== Arabidopsis thaliana CP29B RNA-binding protein CP29B, chloroplastic ==

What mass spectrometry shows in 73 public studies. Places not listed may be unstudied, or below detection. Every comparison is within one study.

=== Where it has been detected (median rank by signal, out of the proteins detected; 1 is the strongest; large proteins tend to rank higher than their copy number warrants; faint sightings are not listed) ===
  rosette  #86 of 3100 (4 studies, 59 to 150)
  seedling (Arabidopsis thaliana with Actinacidiphila cocklensis)  #95 of 2400 (1 study)
  seedling  #120 of 3800 (20 studies, middle half 92 to 260)
  seedling (Arabidopsis thaliana with Actinacidiphila bryophytorum)  #110 of 2400 (1 study)
  leaf  #120 of 2100 (17 studies, middle half 66 to 180)
  shoot  #190 of 4100 (6 studies, 64 to 590)
  whole plant  #280 of 4600 (5 studies, 50 to 600)
  mature pollen  #310 of 3700 (1 study)
  leaf epidermis  #360 of 3700 (1 study)
  leaf epidermis (Arabidopsis thaliana with Fusarium graminearum)  #430 of 3600 (1 study)
  seed  #1400 of 4600 (2 studies, 840 to 2000)
  dry seed  #1200 of 2800 (1 study)
  embryo  #1100 of 1900 (1 study)
  root  #2300 of 6600 (5 studies, 1500 to 3200)
  cell suspension culture  #2100 of 4800 (1 study)
  cultured cells  #2300 of 5100 (2 studies, 2200 to 2400)

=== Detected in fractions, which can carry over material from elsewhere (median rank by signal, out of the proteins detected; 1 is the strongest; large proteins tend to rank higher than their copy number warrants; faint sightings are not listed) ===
  seedling, heat-stable proteome  #4 of 650 (1 study)
  germinating seed, heat-stable proteome  #37 of 490 (1 study)
  chloroplasts  #96 of 2000 (2 studies, 82 to 110)
  hypocotyl, cytosol  #120 of 1700 (1 study)
  leaf, ammonium sulfate fraction  #180 of 1300 (1 study)
  leaf, membranes  #260 of 2600 (1 study)
  leaf, thylakoid membranes  #200 of 1100 (3 studies, 160 to 330)
  rosette, apoplast  #180 of 820 (1 study)
  leaf, cell wall  #440 of 2300 (1 study)
  shoot, thylakoids  #570 of 2600 (1 study)
  seed, monosomes  #1400 of 6300 (1 study)

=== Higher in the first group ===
  roots of 11-day-old Arabidopsis thaliana seedlings; 10 mM KNO3 vs 1 mM KNO3, in Col-0 wild type: 1.6× (n=4)
  seeds of Arabidopsis thaliana Col-0; 48 h vs 26 h after imbibition: 7.2× (n=3)
  seeds of Arabidopsis thaliana Col-0; 72 h vs 48 h after imbibition: 2.2× (n=3)
  seedlings of Arabidopsis thaliana Col-0; clpc1 mutant vs wild type: 1.6× (n=3)
  whole seedlings of Arabidopsis thaliana Col-0 grown 3 days in the dark; 24 h white light vs 0 h (etiolated): 1.9× (n=3)
  whole seedlings of Arabidopsis thaliana Col-0 grown 3 days in the dark; 48 h white light vs 0 h (etiolated): 2.7× (n=3)
  whole seedlings of Arabidopsis thaliana Col-0 grown 3 days in the dark; 72 h white light vs 0 h (etiolated): 2.2× (n=3)
  whole seedlings of Arabidopsis thaliana Col-0 grown 3 days in the dark; 96 h white light vs 0 h (etiolated): 2.2× (n=3)
  shoots of Arabidopsis thaliana seedlings; 48 h phosphate resupply vs continued phosphate starvation: 3× (n=4)
  Arabidopsis thaliana cell suspension cultures; light-grown vs dark-grown: 1.7× (n=4)

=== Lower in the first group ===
  Arabidopsis thaliana suspension cell cultures; phosphite vs phosphate-starved: 2.1× (n=4)
  leaves of Arabidopsis thaliana plants; hypk-1 mutant vs wild type: 2× (n=3)
  leaves of Arabidopsis thaliana plants; hypk-3 mutant vs wild type: 1.9× (n=3)
  leaves of Arabidopsis thaliana; amiNAA10 knockdown vs wild type: 2.3× (n=3)
  leaves of 5-week-old Arabidopsis thaliana Col-0 plants; 8 h high light vs normal light: 2× (n=4)
  leaves of 4-week-old Arabidopsis thaliana Col-0 plants; heat stress (42 °C, 2 h) vs untreated: 3.3× (n=3)
  leaves of 4-week-old Arabidopsis thaliana atg8a mutant plants complemented with pATG8:ATG8a(S); heat stress (42 °C, 2 h) vs untreated: 2.9× (n=2)
  6-day-old Arabidopsis thaliana Col-0 seedlings; lincomycin vs untreated, in Col-0: 2.6× (n=3)
  6-day-old Arabidopsis thaliana gun1-102 mutant seedlings; lincomycin vs untreated, in gun1-102 mutant: 3× (n=3)
  whole Arabidopsis thaliana plants; var1-1 mutant vs wild type, under cold stress at 12 °C: 1.6× (n=3)
  Arabidopsis thaliana Col-0 plants; carbon starvation vs control with carbon: 1.7× (n=4)
  Arabidopsis thaliana Col-0 plants; nitrogen starvation vs control with nitrogen: 3.3× (n=4)
  Arabidopsis thaliana plants; carbon starvation vs control with carbon, in atg5 knockout: 3.1× (n=4)
  Arabidopsis thaliana plants; nitrogen starvation vs control with nitrogen, in atg5 knockout: 4.3× (n=4); this study has 4 more such comparisons